== Czib – CXXC motif containing zinc binding protein, Mus musculus (entries 1 to 159 of 318) ==

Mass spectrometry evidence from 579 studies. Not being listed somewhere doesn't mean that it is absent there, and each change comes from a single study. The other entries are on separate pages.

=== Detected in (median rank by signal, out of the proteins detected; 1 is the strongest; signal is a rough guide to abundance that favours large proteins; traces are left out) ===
round spermatids	rank 720 of 6100 (2 studies, 470 to 970)
oocytes and preimplantation embryos	rank 510 of 2600 (1 study)
testis	rank 980 of 5500 (8 studies, middle half 890 to 1500)
diaphragm	rank 1100 of 6100 (1 study)
urine	rank 600 of 2000 (1 study)
full-grown oocytes	rank 790 of 3200 (2 studies, 740 to 840)
cortical astrocytes	rank 1100 of 6500 (1 study)
lens	rank 790 of 3100 (2 studies, 650 to 930)
gonadal adipose tissue	rank 1200 of 6400 (1 study)
germinal vesicle oocytes	rank 940 of 3800 (2 studies, 600 to 1300)
morula	rank 760 of 2400 (4 studies, 700 to 1300)
2-cell embryo	rank 660 of 1800 (2 studies, 600 to 720)
marginal zone B cells	rank 1100 of 4900 (1 study)
late 2-cell embryo	rank 1100 of 5200 (2 studies, 1000 to 1200)
splenic marginal zone B cells	rank 1100 of 4900 (1 study)
extensor digitorum longus muscle	rank 910 of 3400 (2 studies, 640 to 1200)
rectus femoris muscle	rank 810 of 2700 (1 study)
MII oocytes	rank 1100 of 5200 (3 studies, 810 to 1200)
metaphase II oocytes	rank 640 of 1600 (1 study)
1-cell embryo	rank 730 of 2000 (2 studies, 640 to 810)
calvarial osteoblasts	rank 1100 of 4800 (1 study)
brainstem	rank 1200 of 5000 (2 studies, 1100 to 1200)
late 1-cell embryo	rank 1200 of 5200 (2 studies)
spinal cord neural stem cells	rank 1200 of 5400 (1 study)
large intestine	rank 1400 of 7300 (1 study)
soleus muscle	rank 1100 of 4200 (7 studies, 750 to 1300)
liver sinusoidal endothelial cells	rank 1400 of 6500 (1 study)
primary hepatocytes	rank 1200 of 4900 (2 studies, 720 to 1700)
kidney glomerulus	rank 1700 of 8800 (1 study)
pancreatic islets	rank 1400 of 5700 (6 studies, 1000 to 1800)
neuroblastoma tumor	rank 1600 of 8200 (2 studies, 1100 to 2200)
4-cell embryo	rank 750 of 1700 (4 studies, 560 to 1100)
oocytes	rank 930 of 2500 (6 studies, 360 to 1400)
sciatic nerve	rank 1500 of 6400 (5 studies, 1000 to 1900)
cortical cultures (Mus musculus with Human alphaherpesvirus 1)	rank 1200 of 4100 (1 study)
8-cell embryo	rank 800 of 1900 (4 studies, 660 to 1200)
peritoneal macrophages	rank 1500 of 6800 (1 study)
cultured hippocampal neurons	rank 1200 of 4400 (1 study)
subcutaneous white adipose tissue	rank 1500 of 6100 (3 studies, 1000 to 1800)
pancreas	rank 1600 of 7400 (2 studies, 1400 to 1900)
sperm	rank 1200 of 4200 (3 studies, 1200 to 1700)
visceral adipose tissue	rank 1500 of 6300 (2 studies, 1500 to 1600)
glomeruli	rank 1900 of 9700 (1 study)
skeletal muscle	rank 1100 of 3500 (14 studies, middle half 980 to 1500)
C2C12 cells	rank 1500 of 6100 (2 studies, 730 to 2300)
gastrocnemius muscle	rank 1100 of 3100 (6 studies, 770 to 1300)
tenocytes	rank 1500 of 6200 (1 study)
lens fiber cells	rank 950 of 2300 (1 study)
Paneth cells (Mus musculus with Salmonella enterica)	rank 1300 of 4600 (1 study)
flexor digitorum brevis muscle	rank 810 of 1700 (1 study)
midbrain	rank 1400 of 5100 (1 study)
thoracic aorta	rank 1800 of 7900 (1 study)
muscle	rank 1200 of 3500 (2 studies, 1100 to 1300)
renal proximal tubule cells	rank 900 of 2000 (1 study)
thymus	rank 1800 of 7800 (3 studies, 1600 to 2500)
ovary	rank 1700 of 6900 (2 studies, 1400 to 2100)
quadriceps muscle	rank 1200 of 3100 (3 studies, 810 to 1200)
cortical cultures	rank 1300 of 4200 (1 study)
spinal cord	rank 1200 of 3400 (4 studies, 1200 to 1500)
neural progenitor cells	rank 1500 of 4600 (2 studies, 970 to 1900)
paw skin	rank 1800 of 6900 (2 studies, 1700 to 1900)
subcutaneous adipose tissue	rank 1700 of 6200 (2 studies, 1600 to 1800)
brown adipose tissue	rank 1500 of 4600 (9 studies, middle half 1200 to 1800)
stomach	rank 1900 of 7700 (3 studies, 1700 to 2100)
Paneth cells	rank 1500 of 4600 (1 study)
intestine	rank 1700 of 6000 (4 studies, 1100 to 2700)
lung neutrophils	rank 1400 of 4200 (1 study)
blastocyst	rank 1500 of 4400 (3 studies, 1200 to 2200)
spermatogonia	rank 1900 of 7300 (1 study)
pancreatic epithelial cells	rank 1700 of 5400 (1 study)
bone marrow	rank 2000 of 7600 (2 studies, 1900 to 2000)
embryonic cerebral cortex	rank 1800 of 6200 (2 studies, 1300 to 2300)
adipose tissue	rank 1800 of 6500 (1 study)
spleen	rank 1900 of 7000 (10 studies, middle half 1700 to 2200)
forebrain	rank 2000 of 7600 (1 study)
peripheral nerve	rank 1300 of 2900 (1 study)
lung tumor	rank 1700 of 5500 (1 study)
small intestine	rank 1800 of 6000 (2 studies, 1100 to 2400)
cancer-associated fibroblasts	rank 1700 of 5500 (1 study)
Hepa 1-6 cells	rank 2100 of 7800 (1 study)
C2C12 myoblasts	rank 980 of 1700 (1 study)
jejunum	rank 2100 of 7600 (2 studies, 1700 to 2400)
liver	rank 1700 of 5000 (74 studies, middle half 1400 to 1900)
splenic red pulp macrophages	rank 1900 of 6400 (1 study)
femur	rank 1900 of 6200 (1 study)
epididymal white adipose tissue	rank 1700 of 4800 (5 studies, 950 to 2000)
prostate	rank 1300 of 3100 (2 studies, 880 to 1800)
tibialis anterior muscle	rank 1200 of 2400 (2 studies, 1100 to 1300)
glomerulus	rank 1900 of 6100 (3 studies, 800 to 2600)
embryo	rank 1800 of 5400 (2 studies, 930 to 2700)
heart left ventricle	rank 1600 of 4200 (3 studies, 1500 to 2200)
lung	rank 1900 of 6000 (16 studies, middle half 1500 to 2200)
heart	rank 1600 of 4200 (25 studies, middle half 1400 to 1900)
cortex	rank 1600 of 4200 (3 studies, 1500 to 2200)
retina	rank 1800 of 5400 (6 studies, 1700 to 5100)
forearm bone	rank 2000 of 6400 (1 study)
cerebrospinal fluid	rank 1100 of 2000 (2 studies, 1000 to 1200)
bEnd.3 cells	rank 1800 of 5300 (2 studies, 1800 to 1900)
pluripotent stem cells	rank 2100 of 7000 (1 study)
microglia	rank 2000 of 6100 (8 studies, middle half 1700 to 2100)
dorsal root ganglion	rank 2300 of 7900 (3 studies, 2000 to 2400)
mast cells	rank 2100 of 6600 (1 study)
pelvis	rank 2000 of 6100 (1 study)
colon	rank 1600 of 3700 (8 studies, middle half 1200 to 2200)
sublingual gland	rank 1600 of 3900 (1 study)
fibroblasts	rank 2300 of 7900 (1 study)
hematopoietic progenitor cells	rank 2100 of 6600 (1 study)
astrocytes	rank 2200 of 6800 (2 studies, 2100 to 2300)
left ventricle	rank 1900 of 4800 (5 studies, 1200 to 2100)
neural retina	rank 2100 of 6200 (2 studies, 2100 to 2200)
embryonic fibroblasts	rank 2100 of 6400 (20 studies, middle half 1800 to 2400)
right ventricle	rank 1900 of 4900 (3 studies, 1700 to 2000)
activated B cells	rank 2400 of 7800 (2 studies, 2300 to 2500)
spinal cord macrophages	rank 2500 of 8400 (1 study)
cultured microglia	rank 2300 of 7000 (1 study)
heart infarct border zone	rank 1500 of 2900 (1 study)
right atrium	rank 2000 of 5500 (2 studies, 1600 to 2400)
left atrium	rank 2000 of 5300 (2 studies, 1600 to 2300)
glomerular endothelial cells	rank 1700 of 4000 (1 study)
BV-2 cells	rank 2100 of 6100 (4 studies, 1700 to 2900)
3T3-L1 adipocytes	rank 1500 of 3000 (1 study)
mammary xenograft tumor (Homo sapiens with Mus musculus)	rank 2500 of 8100 (1 study)
embryo head	rank 2400 of 7400 (1 study)
gonadal white adipocytes	rank 2400 of 7600 (1 study)
anterior presomitic mesoderm	rank 2400 of 7500 (1 study)
cerebral cortex	rank 2100 of 5600 (12 studies, middle half 1600 to 2700)
kidney	rank 2100 of 5800 (20 studies, middle half 1900 to 2700)
inhibitory forebrain neurons	rank 1700 of 3800 (1 study)
bone marrow neutrophils	rank 1800 of 4000 (3 studies, 1700 to 1900)
alveolar macrophages	rank 1800 of 4000 (1 study)
MH22a cells	rank 2300 of 6300 (1 study)
cortical neurons	rank 2200 of 6000 (5 studies, 1200 to 2300)
CD8+ T cells	rank 2300 of 6600 (13 studies, middle half 1900 to 2900)
posterior presomitic mesoderm	rank 2500 of 7400 (1 study)
brain	rank 2200 of 5800 (32 studies, middle half 1800 to 2500)
T cells	rank 2300 of 6100 (3 studies, 1400 to 2400)
reticulocytes	rank 1400 of 2500 (1 study)
naive CD4+ T cells	rank 1700 of 3500 (2 studies, 1500 to 1900)
dentate gyrus granule cell layer	rank 1800 of 3700 (1 study)
Th2 cells	rank 2500 of 7200 (1 study)
immortalized bone marrow-derived macrophages	rank 1800 of 3900 (4 studies, 1400 to 2000)
spleen T cells	rank 1700 of 3300 (1 study)
GT1-7 cells	rank 1800 of 3700 (1 study)
AML12 cells	rank 2200 of 5800 (2 studies, 2200 to 2300)
pericytes	rank 2100 of 5000 (1 study)
LLC cells	rank 2200 of 5500 (1 study)
RAW264.7 cells	rank 2200 of 5300 (3 studies, 2000 to 2300)
spinal cord stem cell cultures	rank 2100 of 4900 (1 study)
blood plasma	rank 1500 of 2400 (1 study)
hippocampus	rank 2100 of 5000 (28 studies, middle half 1700 to 3000)
somites	rank 2600 of 7500 (1 study)
synovial fluid cells	rank 1700 of 3100 (1 study)
dentate gyrus	rank 1900 of 3800 (2 studies)
embryonic stem cells	rank 2200 of 5200 (21 studies, middle half 1800 to 2400)
thalamus	rank 2800 of 8800 (1 study)
blood progenitor cells	rank 2800 of 8300 (1 study)
B cells	rank 2500 of 6800 (2 studies, 1700 to 3300)
N9 microglia	rank 2400 of 6300 (1 study)
blood myeloid cells	rank 2400 of 6000 (1 study)